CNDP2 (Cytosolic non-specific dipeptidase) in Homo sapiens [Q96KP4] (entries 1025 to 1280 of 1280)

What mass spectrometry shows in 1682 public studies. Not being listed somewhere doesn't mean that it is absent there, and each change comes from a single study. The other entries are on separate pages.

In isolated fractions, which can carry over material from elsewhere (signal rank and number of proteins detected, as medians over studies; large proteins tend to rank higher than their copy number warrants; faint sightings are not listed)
- aortic valve, extracellular vesicles | rank 250 of 900 (1 study)
- HEK293 cells, cytosol | rank 490 of 3500 (1 study)
- HEK293 cells, soluble fraction | rank 550 of 4300 (1 study)
- engineered vascular tissue, soluble extract | rank 750 of 8100 (1 study)
- skin, cellular extract | rank 330 of 1500 (1 study)
- induced pluripotent stem cells, culture medium | rank 340 of 1600 (1 study)
- blood serum, depleted of abundant proteins | rank 300 of 1200 (1 study)
- PLB-985 cells, extracellular vesicles | rank 340 of 1500 (1 study)
- BEAS-2B cells, cytoplasm | rank 540 of 3800 (1 study)
- substantia nigra, synaptosomes | rank 290 of 1100 (1 study)
- mesenchymal stromal cells, extracellular vesicles | rank 420 of 2200 (1 study)
- Huh7 cells, cytoplasm | rank 680 of 5700 (1 study)
- 1411H cells, culture medium | rank 280 of 990 (1 study)
- colorectal cancer cell lines, culture medium | rank 570 of 4100 (1 study)
- PANC-1 cells, extracellular vesicles | rank 450 of 2500 (1 study)
- kidney organoids, extracellular matrix | rank 540 of 3500 (1 study)
- cancer-associated fibroblasts, culture medium | rank 580 of 4100 (1 study)
- H522 cells, culture medium | rank 330 of 1300 (1 study)
- SW480 cells, culture medium | rank 660 of 5100 (1 study)
- liver, RIPA-soluble fraction | rank 450 of 2200 (1 study)
- liver, microsomes | rank 580 of 3800 (1 study)
- MDA-MB-468 cells, culture medium | rank 460 of 2400 (1 study)
- trophectoderm stem cells, extracellular vesicles | rank 450 of 2300 (1 study)
- BxPC-3 cells, culture medium | rank 490 of 2600 (1 study)
- kidney organoids, cellular fraction | rank 620 of 4100 (1 study)
- LoVo cells, culture medium | rank 450 of 2100 (1 study)
- MHCC97L cells, extracellular vesicles | rank 370 of 1500 (1 study)
- PLB-985 cells, extracellular vesicles (Homo sapiens with Aspergillus fumigatus) | rank 380 of 1500 (1 study)
- virions (Human betaherpesvirus 5 with Homo sapiens) | rank 520 of 2800 (1 study)
- THP-1 macrophages, culture medium | rank 350 of 1200 (1 study)
- neuroblastoma tumoroids, culture medium | rank 350 of 1200 (1 study)
- 3D bone model, culture medium | rank 480 of 2300 (1 study)
- COLO 205 cells, culture medium | rank 480 of 2200 (1 study)
- RKO cells, culture medium | rank 480 of 2200 (1 study)
- HCT116 cells, culture medium | rank 500 of 2400 (2 studies, 490 to 520)
- HT-29 cells, culture medium | rank 480 of 2200 (1 study)
- adipocytes, culture medium | rank 410 of 1600 (1 study)
- platelets, secretome | rank 450 of 1900 (1 study)
- pancreatic cancer cell lines, cell surface | rank 630 of 3600 (1 study)
- AsPC-1 cells, culture medium | rank 390 of 1300 (1 study)
- RL95-2 cells, extracellular vesicles | rank 410 of 1400 (1 study)
- colorectal cancer organoids, culture medium | rank 660 of 3700 (1 study)
- stem cells from human exfoliated deciduous teeth, culture medium | rank 510 of 2100 (1 study)
- MDA-MB-231 cells, extracellular vesicles | rank 460 of 1800 (3 studies, 280 to 470)
- MIA PaCa-2 cells, culture medium | rank 580 of 2600 (2 studies, 540 to 620)
- ascites, extracellular vesicles | rank 650 of 2900 (1 study)
- bone marrow mesenchymal stromal cells, culture medium | rank 540 of 1900 (1 study)
- appendix, lysosome-enriched fraction | rank 570 of 2100 (1 study)
- MM.1S cells, cell surface | rank 660 of 2900 (1 study)
- IMR-90 cells, soluble fraction | rank 1000 of 7100 (1 study)
- U2OS cells, mitochondrial membranes | rank 760 of 3600 (1 study)
- pancreatic stellate cells, culture medium | rank 580 of 2100 (1 study)
- apoptotic bodies, extracellular vesicles | rank 600 of 2200 (1 study)
- HEK293F cells, cytoplasm | rank 980 of 5700 (1 study)
- iPSC-derived cortical neurons, insoluble fraction | rank 750 of 3200 (1 study)
- KG-1a cells, SMA-resistant membranes | rank 710 of 2700 (1 study)
- MOLM-14 cells, extracellular vesicles | rank 740 of 2800 (1 study)
- K562 cells, NP-40-soluble fraction | rank 1000 of 5400 (1 study)
- cerebral cortex, microvessels | rank 1100 of 6100 (1 study)
- PC-3 cells, extracellular vesicles | rank 890 of 3600 (1 study)
- HEK293F cells, cytosol | rank 800 of 2900 (1 study)
- KM12L4a cells, culture medium | rank 800 of 2700 (1 study)
- AMO-1 cells, cell surface | rank 950 of 3300 (1 study)
- NB-EBC1 cells, plasma membrane | rank 1200 of 5000 (1 study)
- vascular smooth muscle cells, extracellular vesicles | rank 1100 of 3900 (1 study)
- neuroblastoma xenograft, plasma membrane | rank 1300 of 4400 (1 study)
- metastatic melanoma tissue, extracellular vesicles | rank 1600 of 6000 (1 study)
- HEK293T cells, microsomes | rank 1700 of 6400 (1 study)

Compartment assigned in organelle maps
- cytosol | U2OS cells, Flp-In 293 cells, HFFF2 cells, HEK293 cells, SGBS adipocytes, SGBS preadipocytes, THP-1 cells, iNeurons, HaCaT cells, iPSC-CMs, CFBE41o- cells, A549 cells

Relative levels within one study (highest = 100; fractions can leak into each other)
- kidney cancer cell lines 100, haematopoietic and lymphoid cancer cell lines 87, prostate cancer cell lines 58, stomach cancer cell lines 58, down to thyroid cancer cells 32
- HCC1569 cells 100, SK-BR-3 cells 77, HCC70 cells 51, HCC1954 cells 41, down to HCC1937 cells 23
- SUM185PE cells 100, MDA-MB-231 cells 98, MDA-MB-453 cells 75, MDA-MB-468 cells 71, down to HCC1937 cells 43
- hepatocytes 100, Kupffer cells 63, liver sinusoidal endothelial cells 23, hepatic stellate cells 16
- embryoid bodies 100, embryonic stem cells 67, foreskin fibroblasts 47
- ACHN cells 100, A-498 cells 90, Caki-1 cells 77, Caki-2 cells 31, down to ECRF24 cells 9
- KOPN-8 cells cell surface 100, BEL-1 cells cell surface 87, TOM-1 cells cell surface 29, SEM cells cell surface 26, down to RS4;11 cells cell surface 20
- MM1 cells 100, OCI-AML3 cells 85, MM6 cells 71, Mono-Mac-6 cells 68, down to KG-1a cells 22
- G-361 cells 100, SK-MEL-3 cells 71, SK-MEL-1 cells 40, SH-4 cells 36, down to A375 cells 14
- COG-LL-394h cells 100, Kasumi-10 cells 92, MN-60 cells 86, COG-LL-356h cells 78, down to PEER cells 30
- TT cells 100, COR-L24 cells 42, SU.86.86 cells 23, KYSE-270 cells 21
- AsPC-1 cells 100, PL45 cells 78, MIA PaCa-2 cells 70, Hs 766T cells 40
- lung alveoli 100, mature scar 76, fibroblastic foci 49
- NUGC cells 100, HFE cells 68, MKN cells 46
- Jurkat cells 100, SK-N-AS cells 89, CAL-33 cells 74, HEK293T cells 29
- U2OS cells 100, RPE1 cells 59, HCT116 cells 57, HEK293T cells 30
- HLF cells 100, HuH-6 cells 93, HepG2 cells 91, HLE cells 87, down to HuH-1 cells 35
- SK-MEL-2 cells 100, Jurkat cells 70, SK-MEL-147 cells 61, MCF7 cells 56, down to LPS141 cells 26
- U266 cells extracellular vesicles 100, MM.1S cells extracellular vesicles 70, H929 cells extracellular vesicles 6
- lung cancer cell lines culture medium 100, pancreatic cancer cell lines culture medium 79, cancer-associated fibroblasts culture medium 53, colorectal cancer cell lines culture medium 53
- PANC-1 cells 100, HPAC cells 94, AsPC-1 cells 58, MIA PaCa-2 cells 48, down to SW1990 cells 14
- LNCaP cells 100, RKO cells 50, U2OS cells 46, Jurkat cells 42, down to HEK293 cells 12
- HLF cells 100, Huh-6 cells 94, HepG2 cells 91, HLE cells 88, down to HuH-1 cells 36
- NCI-H23 cells culture medium 100, NCI-H1975 cells culture medium 96, NCI-H1437 cells culture medium 27
- GIN28 cells membranes 100, astrocytes membranes 89, GIN8 cells membranes 66, GIN31 cells membranes 41
- PANC-1 cells 100, PANC-1 and stellate cell co-culture 84, pancreatic stellate cells 10
- PANC-1 cells 100, PANC-1 and stellate cell co-culture 92, pancreatic stellate cells 45
- JHOC-5 cells 100, SK-OV-3 cells 61, OVSAHO cells 36, IGROV1 cells 33, down to ES-2 cells 24
- gastric tumor tissue 100, gastric tumor tissue immune cells 74, gastric tumor stroma 37
- fractions of neural stem cells: cytosol 100, whole 97, nucleus 16
- MOLM-16 cells 100, K562 cells 76, NOMO-1 cells 33
- terminal ileum 100, distal colon 31, proximal colon 31
- fractions of HEK293T cells: whole 100, microsomes 79, REEP5-positive ER membrane vesicles 47
- fractions of MDA-MB-231 cells: large extracellular vesicles 100, motile vesicles 86, blebbisomes 78, small extracellular vesicles 47

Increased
- COVID-19 patients vs healthy controls — high-abundance-protein-depleted serum from adult humans — 1.7-fold (n=7)
- SARS-CoV-2 infection (24 h) vs mock — human Calu-3 cells — 2.3-fold (n=3)
- hESC-macrophage engraftment vs no macrophages, day 3 — engineered cardiac microtissues from human embryonic stem cell-derived cardiomyocytes and fibroblasts — 3.5-fold (n=7)
- hESC-macrophage engraftment vs no macrophages, day 14 — engineered cardiac microtissues from human embryonic stem cell-derived cardiomyocytes and fibroblasts — 2.1-fold (n=9)
- day 70 vs day 0 of differentiation — human cerebral organoids derived from stem cells — 1.4-fold (n=4)
- day 120 vs day 0 of differentiation — human cerebral organoids derived from stem cells — 1.6-fold (n=4)
- subarachnoid hemorrhage vs control — cerebrospinal fluid from human patients — 1.7-fold (n=4)
- rosiglitazone vs solvent control — adipocytes differentiated in culture from stromal vascular fraction cells of human subcutaneous adipose tissue — 1.8-fold (n=7)
- embryoid body differentiation vs undifferentiated stem cells — embryoid bodies differentiated from human HS980 embryonic stem cells vs human HS980 embryonic stem cells — 1.5-fold (n=3)
- Q-VD-OPh vs DMSO vehicle — normal human epidermal keratinocytes cultured from neonatal foreskin — 2.1-fold (n=3)
- Barrett's esophagus vs normal esophagus — esophageal biopsies from humans — 2.4-fold (n=5)
- USP18 knockout vs wild type, both treated with IFN — human HAP1 cells — 1.8-fold (n=3)
- IFNα2a vs untreated, in USP18 knockout — human HAP1 cells — 1.7-fold (n=3)
- BRG1 knockout after 8 months vs early time point — human HCT116 colorectal cancer cells — 1.5-fold (n=2)
- CSC-enriched spheroids in serum-free 3D culture vs adherent parental cells in serum-containing medium — human HCT116 colorectal cancer cells — 1.9-fold (n=3)
- ATP5MG-tFT expression vs no fusion protein — human HEK293 Flp-In T-REx cells — 1.7-fold (n=4)
- ATP5MG-tFT vs ILE-Deg-tFT expression — human HEK293 Flp-In T-REx cells — 1.8-fold (n=4)
- MG132 vs DMSO in cysteine-free medium — human HEK293T cells — 1.6-fold (n=4)
- HNF4A DNA-binding domain deletion vs wild type, at day 9 — hepatic progenitor cells (day 9 of differentiation) derived from human embryonic stem cells — 1.7-fold (n=4)
- serum starvation (0.01% FBS, 1 day) vs complete medium — proliferative early-passage human IMR90 lung fibroblasts — 1.5-fold (n=3)
- iPSC 201B7 vs parental dermal fibroblasts — human induced pluripotent stem cells 201B7 vs human dermal fibroblasts HDF1388 in culture — 1.8-fold (n=3)
- lesional psoriasis skin vs healthy control skin — laser-microdissected inner epidermis (excluding stratum corneum) of human skin biopsies — 1.8-fold (n=8)
- Crohn's disease vs healthy control — intestinal biopsies (ileum or colon) from newly diagnosed, treatment-naive patients and healthy controls — 1.5-fold (n=67)
- day 17 of differentiation vs day 0 — human induced pluripotent stem cells differentiated into keratinocytes in culture — 2.4-fold (n=5)
- apical-out suspension culture vs Matrigel culture, both in differentiation medium for 6 days — human jejunal enteroids derived from adult stem cells — 2.4-fold (n=4)
- ATP6V1E1 knockdown vs non-targeting control — lysosomes isolated by Lyso-IP from human K562 CRISPRi cells (total lysosomal extract) — 1.6-fold (n=3)
- differentiation day 4 (96 h) vs proliferating myoblasts (day -1) — immortalized human KM155C25 skeletal muscle satellite cells — 1.3-fold (n=3)
- LNCaP prostate cancer cells vs benign RWPE-1 cells, both in MEM — human LNCaP prostate cancer cells vs human RWPE-1 benign prostate epithelial cells — 4.6-fold (n=3)
- 10 nM R1881 vs ethanol vehicle — human LNCaP cells grown in charcoal-stripped serum medium — 2.1-fold (n=3)
- M1 macrophages vs monocytes — monocyte-derived myeloid cells from healthy human blood donors vs monocytes from healthy human blood donors — 2.8-fold (n=3)
- M2 macrophages vs monocytes — monocyte-derived myeloid cells from healthy human blood donors vs monocytes from healthy human blood donors — 2.5-fold (n=3)
- palbociclib (7 days) vs DMSO, in serum-containing medium — human MDA-MB-231 breast cancer cells — 1.5-fold (n=2)
- palbociclib (7 days) vs DMSO, serum-free medium for the last 24 h — human MDA-MB-231 breast cancer cells — 1.6-fold (n=3)
- palbociclib (7 days) vs DMSO — serum-free culture medium of human MDA-MB-231 breast cancer cells — 1.7-fold (n=3)
- doxycycline-induced EWSR1-FLI1 knockdown vs untreated — human MHH-ES-1 Ewing sarcoma cells with doxycycline-inducible EWSR1-FLI1 shRNA — 2.2-fold (n=3)
- interferon gamma (M1 polarisation) vs M-CSF-only control — surface proteins of human monocyte-derived macrophages differentiated in culture from CD14+ blood monocytes — 2.1-fold (n=2)
- prostate cancer (all five grades pooled) vs benign prostatic hyperplasia — prostate tissue from men after radical prostatectomy — 1.9-fold (n=5)
- STAU1 knockdown vs control — human RD embryonal rhabdomyosarcoma cells — 1.5-fold (n=3)
- day 8 vs day 0 of neuronal induction, 2D culture — human ReNcell neural stem cells differentiated into neurons — 1.6-fold (n=2)
- day 18 vs day 0 of neuronal induction, 2D culture — human ReNcell neural stem cells differentiated into neurons — 1.9-fold (n=2)
- ST8Sia2 siRNA silencing vs transfection reagent alone, both infected with T. cruzi — human SH-SY5Y neuroblastoma cells infected with Trypanosoma cruzi — 1.5-fold (n=3)
- primary ciliary dyskinesia vs cystic fibrosis before therapy — sputum of adults and adolescents — 1.8-fold (n=29)
- MZ1-resistant vs parental — human SUM159 breast cancer cells — 1.9-fold (n=4)
- postoperative leakage vs no leakage, day 1 after surgery — postoperative abdominal drain fluid from patients after pancreatic surgery — 1.6-fold (n=14)
- semantic dementia vs non-demented controls — laser-microdissected grey matter of temporal cortex from human post-mortem brain — 2-fold (n=22)
- early-onset Alzheimer's disease vs age-matched cognitively unimpaired younger controls — post-mortem middle temporal lobe grey matter from human donors — 1.7-fold (n=11)
- late-onset Alzheimer's disease vs age-matched cognitively unimpaired older controls — post-mortem middle temporal lobe grey matter from human donors — 1.5-fold (n=31)
- TNF plus cycloheximide (24 h) vs before treatment — culture supernatant of human THP-1 cells — 1.7-fold (n=4)
- 40 nM bis-HTE-dd-cGAMP for 18 h vs untreated — human THP-1 monocytic cells — 1.8-fold (n=4)
- PMA-differentiated M0 macrophages vs undifferentiated THP-1 monocytes — PMA-differentiated human THP-1 macrophages vs human THP-1 cells — 2.5-fold (n=3)
- 1 nM R1881 for 28 h vs DMSO — human VCaP prostate cancer cells after 2 days in hormone-deprived medium — 1.7-fold (n=3)

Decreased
- TGS1 knockdown vs control shRNA — human acute myeloid leukaemia cells — 1.8-fold (n=3)
- term vs second trimester gestation — extracellular vesicles isolated from human amniotic fluid — 2.6-fold (n=6)
- HIV-1 and SARS-CoV-2 co-infection vs mock — primary human brain astrocytes cultured from healthy cortical tissue — 1.4-fold (n=3)
- EBV infection (2 days) vs uninfected — primary B cells isolated from human peripheral blood and cultured — 1.5-fold (n=3)
- EBV infection (4 days) vs uninfected — primary B cells isolated from human peripheral blood and cultured — 2.1-fold (n=3)
- EBV infection (7 days) vs uninfected — primary B cells isolated from human peripheral blood and cultured — 2.4-fold (n=3)
- EBV infection (14 days) vs uninfected — primary B cells isolated from human peripheral blood and cultured — 2.5-fold (n=3)
- EBV infection (28 days) vs uninfected — primary B cells isolated from human peripheral blood and cultured — 2.5-fold (n=3)
- ARDS vs healthy control — sorted CD14++CD16- classical blood monocytes of adults — 4-fold (n=4)
- adipogenic differentiation (14 days) vs undifferentiated — human bone marrow-derived mesenchymal stromal cells expanded in culture — 1.8-fold (n=5)
- cortical organoids (BrainPhys medium) vs undifferentiated iPSCs — 10-week cortical organoids differentiated from human induced pluripotent stem cells vs human induced pluripotent stem cells (UCLiOO017-A-1 line) — 2.2-fold (n=3)
- STIL vs FOXJ1-negative epithelium — laser-microdissected epithelial cells from human fallopian tube lesions and high-grade serous carcinoma — 1.8-fold (n=8)
- invasive carcinoma vs FOXJ1-negative epithelium — laser-microdissected epithelial cells from human fallopian tube lesions and high-grade serous carcinoma — 2.6-fold (n=6)
- cPDS vs untreated — human HEK293T cells — 1.5-fold (n=5)
- MG132 (from 2 h after infection) vs no MG132, in vaccinia virus infection at 12 h — human HFFF-TERT fibroblasts — 1.4-fold (n=3)
- ulcer edge vs paired non-involved tissue — ileal biopsies from patients with Crohn's disease — 1.5-fold (n=8)
- PHLDA1 silencing vs control shRNA — human IMR-32 neuroblastoma cells stably transduced with shRNA lentivirus — 1.7-fold (n=5)
- Ngn2-induced neurons (18 days) vs hiPSCs — human hiPSC-derived Ngn2-induced neurons vs human hiPSCs — 1.6-fold (n=2)
- day 1 vs day 0 of neuronal differentiation — H9 human embryonic stem cells differentiating into induced neurons by NGN2 induction — 1.6-fold (n=2)
- day 2 vs day 0 of neuronal differentiation — H9 human embryonic stem cells differentiating into induced neurons by NGN2 induction — 1.8-fold (n=2)
- day 4 vs day 0 of neuronal differentiation — H9 human embryonic stem cells differentiating into induced neurons by NGN2 induction — 2-fold (n=2)
- day 6 vs day 0 of neuronal differentiation — H9 human embryonic stem cells differentiating into induced neurons by NGN2 induction — 2-fold (n=2); this study has 3 more such comparisons
- day 60 vs day 5 of maturation, cTnC D65A mutant — human iPSC-derived cardiomyocytes — 1.8-fold (n=3)
- passage 0 vs day 17 of differentiation — human induced pluripotent stem cells differentiated into keratinocytes in culture — 1.5-fold (n=5)
- day 3 of neuronal differentiation vs undifferentiated iPSCs — human KOLF2.1J iPSCs differentiated into neurons in culture — 1.6-fold (n=5)
- day 7 of neuronal differentiation vs undifferentiated iPSCs — human KOLF2.1J iPSCs differentiated into neurons in culture — 1.7-fold (n=5)
- day 5 vs day 0 of doxycycline-induced NGN3 differentiation — human NGN3-inducible iPSC-derived neurons (NGN3m line) differentiated in culture — 2.1-fold (n=3)
- day 5 vs day 3 of doxycycline-induced NGN3 differentiation — human NGN3-inducible iPSC-derived neurons (NGN3m line) differentiated in culture — 1.5-fold (n=3)
- day 7 of differentiation vs day 0 iPSCs — human Ff-I01 iPSCs differentiated into hepatocyte-like cells in 2D culture — 1.8-fold (n=3)
- day 9 of differentiation vs day 0 iPSCs — human Ff-I01 iPSCs differentiated into hepatocyte-like cells in 2D culture — 1.8-fold (n=3)
- day 11 of differentiation vs day 0 iPSCs — human Ff-I01 iPSCs differentiated into hepatocyte-like cells in 2D culture — 2.3-fold (n=3)
- day 13 of differentiation vs day 0 iPSCs — human Ff-I01 iPSCs differentiated into hepatocyte-like cells in 2D culture — 2.7-fold (n=3); this study has 2 more such comparisons
- chronic BRAF-inhibitor resistant vs parental, both DMSO-treated — human K029A melanoma cells — 3.1-fold (n=3)
- chromophobe renal cell carcinoma tumour vs adjacent healthy kidney tissue — adjacent non-tumour kidney tissue from patients with chromophobe renal cell carcinoma — 3.2-fold (n=10)
- hepatocellular carcinoma tumor vs adjacent non-tumor tissue — liver tissue from patients with hepatocellular carcinoma — 2.1-fold (n=124)
- lymphocyte-rich hepatocellular carcinoma vs adjacent normal tissue — formalin-fixed paraffin-embedded liver tissue from patients with hepatocellular carcinoma — 1.6-fold (n=13)
- hepatocellular carcinoma tumor vs adjacent non-tumorous liver — immune cell-depleted cell pellets (tumor, hepatocyte and stromal cells) from liver tissue of patients with hepatocellular carcinoma — 1.7-fold (n=29)
- severe alcohol-related hepatitis vs healthy liver — RIPA-soluble protein fraction of human liver tissue — 1.5-fold (n=11)
- 500 nM brequinar (7 days) vs DMSO — human PaTu-8902 pancreatic cancer cells — 1.5-fold (n=3)
- PC3 prostate cancer cells vs benign RWPE-1 cells, both in MEM — human PC3 prostate cancer cells vs human RWPE-1 benign prostate epithelial cells — 1.8-fold (n=3)
- castration-resistant LNCaP-AI vs hormone-naive LNCaP tumours — orthotopic tumours from human LNCaP prostate cancer cells grown in the prostate of male nude mice — 2.4-fold (n=3)
- retinoic acid in 10% FBS for 6 days vs undifferentiated — human SH-SY5Y neuroblastoma cells — 1.6-fold (n=3)
- leiomyosarcoma vs undifferentiated pleomorphic sarcoma — formalin-fixed paraffin-embedded soft tissue sarcoma tumours from patients — 3-fold (n=10)
- synovial sarcoma vs undifferentiated pleomorphic sarcoma — formalin-fixed paraffin-embedded soft tissue sarcoma tumours from patients — 2.2-fold (n=8)
- periprosthetic joint infection vs non-infectious arthroplasty failure — sonicate fluid from arthroplasty components removed at revision surgery from people — 1.5-fold (n=24)
- oxaliplatin vs untreated, both with OGT knockdown — human SW620 colorectal cancer cells — 1.9-fold (n=3)
- CPSF6 knockdown vs non-silencing control, both at 37 °C — human U-2 OS osteosarcoma cells — 1.5-fold (n=4)
- CPSF6 knockdown vs non-silencing control, both at 39 °C — human U-2 OS osteosarcoma cells — 1.7-fold (n=4)

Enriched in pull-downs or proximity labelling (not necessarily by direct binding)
- HA-SARS-CoV-2 ORF3 pull-down vs control pull-down — anti-HA pull-downs from human A549 cells expressing HA-tagged viral proteins — quantified only in SARS2 ORF3 (n=4)
- nanoparticle set B enrichment vs no nanoparticles — human cerebrospinal fluid peptides in the flow-through of mixed-mode anion exchange glycopeptide enrichment — 3.8-fold (n=2)
- wild-type (0 h) CK1α pull-down vs CK1α knockout — anti-CK1α immunoprecipitates from human cultured cells — 2.3-fold (n=4)
- wild-type (2 h) CK1α pull-down vs CK1α knockout — anti-CK1α immunoprecipitates from human cultured cells — 2.1-fold (n=4)
- ATP5A pull-down vs mitochondrial-targeted control, empty vector, DMSO — streptavidin pull-downs of mitochondrial fractions from human cultured cells expressing TurboID (BF) fusions — 2.3-fold (n=3)
- BirA*-GR pull-down vs BirA* alone, both with dexamethasone — BioID streptavidin pull-downs of BirA*-GR from human Flp-In T-REx 293 cells vs streptavidin pull-downs of BirA* control from human Flp-In T-REx 293 cells — 54-fold (n=2)
- ADAR1 p150 EAA mutant bait vs GFP control bait, no interferon — tagged-bait pull-downs from human Flp-In T-REx 293 cells — 2.2-fold (n=3)
- anti-FLAG (FLAG-TCF7L1) pull-down vs IgG control — chromatin immunoprecipitates from doxycycline-induced human H9-TCF7L1 embryonic stem cells — quantified only in FLAG-TCF7L1 (n=3)
- APEX2-ULK1 vs APEX2 alone, both with FIP200 siRNA — APEX2 proximity-labelling streptavidin pull-downs from human HEK293 Flp-In T-REx cells — 2.7-fold (n=3)
- BRG1 immunoprecipitation vs IgG control — nuclear extracts of human embryonic stem cell-derived retinal pigmented epithelium (hES-RPE) cells — quantified only in BRG1 IP (n=3)
- IRE1β-TurboID vs V5-TurboID control, both with DMSO — streptavidin pull-downs of biotinylated proteins from human HMC-1.2 mast cell leukemia cells expressing IRE1β-TurboID vs streptavidin pull-downs of biotinylated proteins from human HMC-1.2 mast cell leukemia cells expressing V5-TurboID — 2.1-fold (n=3)
- IRE1β-TurboID vs V5-TurboID control, both with tunicamycin — streptavidin pull-downs of biotinylated proteins from human HMC-1.2 mast cell leukemia cells expressing IRE1β-TurboID vs streptavidin pull-downs of biotinylated proteins from human HMC-1.2 mast cell leukemia cells expressing V5-TurboID — 2-fold (n=3)
- Kv1.3-TurboID fusion pull-down vs non-TurboID control pull-down — streptavidin pull-downs of biotinylated proteins from human Jurkat T cells — quantified only in Kv1.3-TurboID (n=3)
- ARNTL pull-down vs IgG, cells in FBS — RIME pull-downs from human LNCaP prostate cancer cells — 2.5-fold (n=4)
- ARNTL pull-down vs IgG, cells treated with enzalutamide for 48 h — RIME pull-downs from human LNCaP prostate cancer cells — 2.3-fold (n=4)
- BirA*-KRasG12V pull-down vs BirA* alone, cells on plastic dishes — streptavidin pull-downs from a human pancreatic cell line (KP4, Suit-2 or h6c7) expressing BirA* constructs — 3.1-fold (n=3)
- surface biotinylation pull-down vs non-biotinylated control — KMT2A-rearranged B-cell precursor acute lymphoblastic leukemia patient-derived xenograft cells isolated from spleens of NSG mice — quantified only in Biotinylated (n=11)

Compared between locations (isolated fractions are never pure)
- density fraction 4 (endo-lysosomal-enriched EVs) vs fraction 1 (plasma membrane-enriched EVs) — extracellular vesicles isolated by density gradient from postmortem brain tissue of individuals with Alzheimer's disease — 1.5-fold lower (n=8)
- nucleus vs cytosol, resting cells — Homo sapiens CD4+ T cells — 4.5-fold lower (n=3)
- membrane/organelle fraction vs cytosol, resting cells — Homo sapiens CD4+ T cells — 3.3-fold lower (n=3)
- CD8+ T cells vs B cells — Homo sapiens — 2.3-fold lower (n=4)
- isolated cerebral vessels vs bulk cortical tissue — cortical brain tissue of healthy adult humans — 7.8-fold lower (n=4)
- nucleus vs cytoplasm in mock-infected cells — Homo sapiens cultured cells — 12-fold lower (n=4)
- embryonic stem cells vs foreskin fibroblasts — Homo sapiens — 1.7-fold higher (n=3)
- fibroblasts vs embryonic stem cells — Homo sapiens — 5.1-fold lower (n=3)
- fibroblastic focus vs adjacent alveoli — Homo sapiens — 2-fold lower (n=6)
- fibroblastic foci vs IPF alveoli — laser-capture microdissected formalin-fixed lung tissue from humans — 1.7-fold lower (n=12)
- fibroblasts vs iPSCs — Homo sapiens — 1.4-fold lower (n=3)
- foreskin fibroblasts vs H9 embryonic stem cells — Homo sapiens — 1.6-fold lower (n=3)
- foreskin fibroblasts vs HS980 embryonic stem cells — Homo sapiens — 1.4-fold lower (n=3)
- nuclear vs cytoplasmic fraction, mock-infected — Homo sapiens foreskin fibroblasts — 10-fold lower (n=3)
- tumor cell regions vs cancer-associated fibroblast regions — Homo sapiens — 2.7-fold higher (n=3)
- nuclear fraction vs cytoplasmic fraction — Homo sapiens HEK293F cells — 8.3-fold lower (n=4)
- microsomes vs cell lysate — human HEK293T cells expressing cleavable epitope-tagged REEP5 — 1.4-fold lower (n=3)
- microsomes vs cell lysate — human HEK293T cells expressing cleavable epitope-tagged SEC61b — 1.3-fold lower (n=3)
- hepatic stellate cells vs hepatocytes — Homo sapiens — 5.9-fold lower (n=3)
- HepG2 cells vs PH5CH hepatocytes — Homo sapiens — 1.5-fold higher (n=3)
- HLE cells vs PH5CH hepatocytes — Homo sapiens — 1.5-fold higher (n=3)
- Huh-7 Lunet hepatoma cells vs HEK293 cells — Homo sapiens — 1.8-fold higher (n=4)
- hiPS cells vs HEK293 cells, both carrying inducible KRAB-dCas9 — Homo sapiens — 4.7-fold higher (n=3)
- neurites vs somata, wild-type ZNF804A — Homo sapiens iPSC-derived cortical neurons — 1.7-fold higher (n=5)
- liver sinusoidal endothelial cells vs hepatocytes — Homo sapiens — 3.2-fold lower (n=3)
- low-density vs normal-density neutrophils, both from G-CSF-treated donors — Homo sapiens — 2.2-fold higher (n=6)
- blood vessels vs alveoli — laser-microdissected formalin-fixed paraffin-embedded lung sections from people with idiopathic pulmonary fibrosis — 1.8-fold lower (n=3)
- MoVes vs small EVs — extracellular vesicles from human MDA-MB-231 breast cancer cells — 1.8-fold higher (n=3)
- nucleus vs whole cell input — human neural stem cells — 4.4-fold lower (n=4)
- nucleus vs cytosol — human neural stem cells — 5-fold lower (n=4)
- islets vs exocrine tissue, non-pregnant — Homo sapiens — 1.9-fold lower (n=6)
- large EVs vs small EVs, both from non-demented controls — Homo sapiens prefrontal cortex — 5.3-fold higher (n=3, technical repeats)
- SCC-25 cells vs HSC-6 cells — Homo sapiens — 3.2-fold higher (n=3)
- extruded nanovesicles vs whole cell lysate — Homo sapiens trophectoderm stem cells — 10-fold lower (n=5)
- purified myelin vs white matter homogenate — Homo sapiens white matter — 3.6-fold lower (n=2)
- white matter vs cortex in control brain — laser-microdissected formalin-fixed post-mortem human brain tissue — 2.9-fold higher (n=3)

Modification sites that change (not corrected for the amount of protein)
- K91 acetylation (Q96KP4): HDAC3 knockout with catalytically inactive HDAC3 vs wild type — human HAP1 cells — 1.4-fold lower (n=3)